# Dmel\CG3734, RE36938p in Drosophila melanogaster

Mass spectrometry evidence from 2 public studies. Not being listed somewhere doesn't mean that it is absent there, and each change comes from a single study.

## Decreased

• dissected guts of adult male Drosophila melanogaster | P. entomophila infection (6 h) vs uninfected | 2× (n=5)
• dissected guts of adult male Drosophila melanogaster | P. entomophila infection (16 h) vs uninfected | 3.7× (n=5)
• dissected guts of adult female Drosophila melanogaster | P. entomophila infection (16 h) vs uninfected | 4× (n=5)
• whole third instar Drosophila melanogaster larvae | POLγ exonuclease-deficient mtDNA mutator vs tamas wild-type control | 1.6× (n=4)